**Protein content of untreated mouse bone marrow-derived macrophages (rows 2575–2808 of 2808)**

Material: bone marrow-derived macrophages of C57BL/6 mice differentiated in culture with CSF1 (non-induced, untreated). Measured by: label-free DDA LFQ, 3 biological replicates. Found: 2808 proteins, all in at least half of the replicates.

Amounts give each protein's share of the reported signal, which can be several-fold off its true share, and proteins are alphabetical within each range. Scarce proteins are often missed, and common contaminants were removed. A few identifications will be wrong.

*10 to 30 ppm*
gene_name	description
Alg8	Dolichyl pyrophosphate Glc1Man9GlcNAc2 alpha-1,3-glucosyltransferase
Bckdha	2-oxoisovalerate dehydrogenase subunit alpha, mitochondrial
Cd72	B-cell differentiation antigen CD72
Cln3	Battenin
Commd4	COMM domain-containing protein 4
Cyp4v2	Cytochrome P450 4V2
Ddrgk1	DDRGK domain-containing protein 1
Dst	Dystonin
Ebna1bp2	Probable rRNA-processing protein EBP2
Exoc8	Exocyst complex component 8
Gphn	Gephyrin
Gtf3c4	General transcription factor 3C polypeptide 4
Hspa14	Heat shock 70 kDa protein 14
Kif2c	Kinesin-like protein KIF2C
Larp7	La-related protein 7
Lsm12	Protein LSM12
Lsm14a	Protein LSM14 homolog A
Mapk9/Mapk10	Mitogen-activated protein kinase 9
Micu2	Calcium uptake protein 2, mitochondrial
Mrpl41	Large ribosomal subunit protein mL41
Nfatc2	Nuclear factor of activated T-cells, cytoplasmic 2
Pdlim2	PDZ and LIM domain protein 2
Pigu	GPI-anchor transamidase component PIGU
Pip4k2c	Phosphatidylinositol 5-phosphate 4-kinase type-2 gamma
Plcb3	1-phosphatidylinositol 4,5-bisphosphate phosphodiesterase beta-3
Polr2b	DNA-directed RNA polymerase II subunit RPB2
Ptpn11	Tyrosine-protein phosphatase non-receptor type 11
Rock2	Rho-associated protein kinase 2
Sec62	Translocation protein SEC62
Slc25a22	Mitochondrial glutamate carrier 1
Slc38a10	Solute carrier family 38 member 10
Stxbp1	Syntaxin-binding protein 1
Stxbp5	Syntaxin-binding protein 5
Synj2bp	Synaptojanin-2-binding protein
Ufc1	Ubiquitin-fold modifier-conjugating enzyme 1
Yipf5	Protein YIPF5
Zc3h4	Zinc finger CCCH domain-containing protein 4

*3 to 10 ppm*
gene	name
Abraxas2	BRISC complex subunit Abraxas 2
Acot2/Acot6/Acot1/…	Acyl-coenzyme A thioesterase 2, mitochondrial
Ada	Adenosine deaminase
Adar	Double-stranded RNA-specific adenosine deaminase
Apaf1	Apoptotic protease-activating factor 1
Arhgef10l	Rho guanine nucleotide exchange factor 10-like protein
Ascc3	Activating signal cointegrator 1 complex subunit 3
Ate1	Arginyl-tRNA--protein transferase 1
Atxn3	Ataxin-3
Bckdk	Branched-chain alpha-ketoacid dehydrogenase kinase
Brd4	Bromodomain-containing protein 4
Bri3bp	BRI3-binding protein
Bst2	Bone marrow stromal antigen 2
Casp7	Caspase-7
Cdc42bpb	Serine/threonine-protein kinase MRCK beta
Cdc73	Parafibromin
Cdk5rap3	CDK5 regulatory subunit-associated protein 3
Chmp7	Charged multivesicular body protein 7
Clec4e	C-type lectin domain family 4 member E
Clybl	Citramalyl-CoA lyase, mitochondrial
Cnot11	CCR4-NOT transcription complex subunit 11
Cnot9	CCR4-NOT transcription complex subunit 9
Coq9	Ubiquinone biosynthesis protein COQ9, mitochondrial
Crnkl1	Crooked neck-like protein 1
Dhx29	ATP-dependent RNA helicase DHX29
Dnajc2	DnaJ homolog subfamily C member 2
Dock1	Dedicator of cytokinesis protein 1
Dpagt1	UDP-N-acetylglucosamine--dolichyl-phosphate N-acetylglucosaminephosphotransferase
Dpp9	Dipeptidyl peptidase 9
Edf1	Endothelial differentiation-related factor 1
Eml4	Echinoderm microtubule-associated protein-like 4
Ergic3	Endoplasmic reticulum-Golgi intermediate compartment protein 3
Esyt2	Extended synaptotagmin-2
Etv6	Transcription factor ETV6
Exoc5	Exocyst complex component 5
Fam107b	Protein FAM107B
Fam136a	Protein FAM136A
Fanci	Fanconi anemia group I protein homolog
Fcgr4	Low affinity immunoglobulin gamma Fc region receptor III-A
Gabarapl2	Gamma-aminobutyric acid receptor-associated protein-like 2
Gbp2	Guanylate-binding protein 2
Gbp3	Guanylate-binding protein 3
Gbp5	Guanylate-binding protein 5
Gga2	ADP-ribosylation factor-binding protein GGA2
Gigyf2	GRB10-interacting GYF protein 2
Golim4	Golgi integral membrane protein 4
Grcc10	Protein C10
Gripap1	GRIP1-associated protein 1
Gstk1	Glutathione S-transferase kappa 1
Hmga2	High mobility group protein HMGI-C
Hnmt	Histamine N-methyltransferase
Hook3	Protein Hook homolog 3
Hvcn1	Voltage-gated hydrogen channel 1
Ikbke	Inhibitor of nuclear factor kappa-B kinase subunit epsilon
Iqsec1	IQ motif and SEC7 domain-containing protein 1
Irak4	Interleukin-1 receptor-associated kinase 4
Kcmf1	E3 ubiquitin-protein ligase KCMF1
Kif23	Kinesin-like protein KIF23
Kif3a	Kinesin-like protein KIF3A
Kif4	Chromosome-associated kinesin KIF4
Kifc1	Kinesin-like protein KIFC1
Lgals8	Galectin-8
Lin7c	Protein lin-7 homolog C
Lsm6	U6 snRNA-associated Sm-like protein LSm6
Luc7l	Putative RNA-binding protein Luc7-like 1
Lyar	Cell growth-regulating nucleolar protein
Mccc1	Methylcrotonoyl-CoA carboxylase subunit alpha, mitochondrial
Mdc1	Mediator of DNA damage checkpoint protein 1
Mfsd1	Lysosomal dipeptide transporter MFSD1
Micu1	Calcium uptake protein 1, mitochondrial
Milr1	Allergin-1
Mix23	Protein MIX23
Mlkl	Mixed lineage kinase domain-like protein
Mon2	Protein MON2 homolog
Mrpl10	Large ribosomal subunit protein uL10m
Mrpl22	Large ribosomal subunit protein uL22m
Mrps23	Small ribosomal subunit protein mS23
Mrps34	Small ribosomal subunit protein mS34
Mrps7	Small ribosomal subunit protein uS7m
Msh2	DNA mismatch repair protein Msh2
Mta1/Mta3	Metastasis-associated protein MTA1
Mtor	Serine/threonine-protein kinase mTOR
Mtr	Methionine synthase
Myd88	Myeloid differentiation primary response protein MyD88
Nbeal2	Neurobeachin-like protein 2
Ncbp2	Nuclear cap-binding protein subunit 2
Ndufb7	NADH dehydrogenase [ubiquinone] 1 beta subcomplex subunit 7
Ndufb8	NADH dehydrogenase [ubiquinone] 1 beta subcomplex subunit 8, mitochondrial
Nedd4l	E3 ubiquitin-protein ligase NEDD4-like
Nelfb	Negative elongation factor B
Nhp2	H/ACA ribonucleoprotein complex subunit 2
Nit1	Deaminated glutathione amidase
Notch2	Neurogenic locus notch homolog protein 2
Nr3c1	Glucocorticoid receptor
Otulinl	Inactive ubiquitin thioesterase OTULINL
Pbrm1	Protein polybromo-1
Pctp	Phosphatidylcholine transfer protein
Pdhx	Pyruvate dehydrogenase protein X component, mitochondrial
Pdk1	[Pyruvate dehydrogenase (acetyl-transferring)] kinase isozyme 1, mitochondrial
Pgam5	Serine/threonine-protein phosphatase PGAM5, mitochondrial
Phf11	PHD finger protein 11
Pigt	GPI-anchor transamidase component PIGT
Pik3c3	Phosphatidylinositol 3-kinase catalytic subunit type 3
Pik3r4	Phosphoinositide 3-kinase regulatory subunit 4
Polr2d	DNA-directed RNA polymerase II subunit RPB4
Polr2j	DNA-directed RNA polymerase II subunit RPB11
Ppfibp1	Liprin-beta-1
Ppif	Peptidyl-prolyl cis-trans isomerase F, mitochondrial
Ppig	Peptidyl-prolyl cis-trans isomerase G
Ppm1b	Protein phosphatase 1B
Ppp1r12c	Protein phosphatase 1 regulatory subunit 12C
Prc1	Protein regulator of cytokinesis 1
Prim1	DNA primase small subunit
Prkra	Interferon-inducible double-stranded RNA-dependent protein kinase activator A
Prp4k	Serine/threonine-protein kinase PRP4 homolog
Prpf38a	Pre-mRNA-splicing factor 38A
Pstpip2	Proline-serine-threonine phosphatase-interacting protein 2
Pum2	Pumilio homolog 2
Pyhin1/Ifi214	Pyrin and HIN domain-containing protein 1
Q6PIU9	Uncharacterized protein FLJ45252 homolog
Rabgap1	Rab GTPase-activating protein 1
Rad50	DNA repair protein RAD50
Rbm26	RNA-binding protein 26
Rbm27	RNA-binding protein 27
Rbm28	RNA-binding protein 28
Rilpl2	RILP-like protein 2
Riox2	Ribosomal oxygenase 2
Rnf149	E3 ubiquitin-protein ligase RNF149
Rnf40	E3 ubiquitin-protein ligase BRE1B
Rpap3	RNA polymerase II-associated protein 3
Rrp1	Ribosomal RNA processing protein 1 homolog A
Rrp9	U3 small nucleolar RNA-interacting protein 2
Rsad2	S-adenosylmethionine-dependent nucleotide dehydratase RSAD2
Rufy3	Protein RUFY3
Saal1	Protein SAAL1
Samd9l	Sterile alpha motif domain-containing protein 9-like
Sfr1	Swi5-dependent recombination DNA repair protein 1 homolog
Shoc2	Leucine-rich repeat protein SHOC-2
Slc16a1	Monocarboxylate transporter 1
Slc35b2	Adenosine 3'-phospho 5'-phosphosulfate transporter 1
Slc43a2	Large neutral amino acids transporter small subunit 4
Smyd5	Protein-lysine N-trimethyltransferase SMYD5
Snx18	Sorting nexin-18
Stard5	StAR-related lipid transfer protein 5
Stk26	Serine/threonine-protein kinase 26
Strip1	Striatin-interacting protein 1
Syf2	Pre-mRNA-splicing factor SYF2
Taco1	Translational activator of cytochrome c oxidase 1
Tbc1d10b	TBC1 domain family member 10B
Tbl1xr1	F-box-like/WD repeat-containing protein TBL1XR1
Tbl2	Transducin beta-like protein 2
Tgtp1/Tgtp2	T-cell-specific guanine nucleotide triphosphate-binding protein 1
Thoc1	THO complex subunit 1
Thumpd3	tRNA (guanine(6)-N(2))-methyltransferase THUMP3
Tigar	Fructose-2,6-bisphosphatase TIGAR
Tmbim6	Bax inhibitor 1
Tmem30a	Cell cycle control protein 50A
Triobp	TRIO and F-actin-binding protein
Trip13	Pachytene checkpoint protein 2 homolog
Ttyh3	Protein tweety homolog 3
Ube2s	Ubiquitin-conjugating enzyme E2 S
Ube2z	Ubiquitin-conjugating enzyme E2 Z
Ubl5	Ubiquitin-like protein 5
Ubqln4	Ubiquilin-4
Usp19	Ubiquitin carboxyl-terminal hydrolase 19
Utp14a	U3 small nucleolar RNA-associated protein 14 homolog A
Vipas39	Spermatogenesis-defective protein 39 homolog
Virma	Protein virilizer homolog
Vsir	V-type immunoglobulin domain-containing suppressor of T-cell activation
Vti1b	Vesicle transport through interaction with t-SNAREs homolog 1B
Vwa8	von Willebrand factor A domain-containing protein 8
Wdr48	WD repeat-containing protein 48
Wdr7	WD repeat-containing protein 7
Xab2	Pre-mRNA-splicing factor SYF1
Xaf1	XIAP-associated factor 1
Ythdf1	YTH domain-containing family protein 1
Zc3h11a	Zinc finger CCCH domain-containing protein 11A
Zc3hc1	Zinc finger C3HC-type protein 1
Zfand6	AN1-type zinc finger protein 6
Znf326	DBIRD complex subunit ZNF326
Zwilch	Protein zwilch homolog

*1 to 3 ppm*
gene_name	protein
Abca13	ATP-binding cassette sub-family A member 13
Aida	Axin interactor, dorsalization-associated protein
Ankle2	Ankyrin repeat and LEM domain-containing protein 2
Chek2	Serine/threonine-protein kinase Chk2
Eif4g3	Eukaryotic translation initiation factor 4 gamma 3
Fndc3b	Fibronectin type III domain-containing protein 3B
Kank2	KN motif and ankyrin repeat domain-containing protein 2
Lemd3	Inner nuclear membrane protein Man1
Rbm10	RNA-binding protein 10
Serf2/Serf1	Small EDRK-rich factor 2
Spn	Leukosialin

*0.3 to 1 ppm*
gene	protein
Aftph	Aftiphilin
Dnajb12	DnaJ homolog subfamily B member 12
Map4k4	Mitogen-activated protein kinase kinase kinase kinase 4
Zfx	Zinc finger X-chromosomal protein

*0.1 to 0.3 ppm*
symbol	protein
Csnk1d/Csnk1e	Casein kinase I isoform delta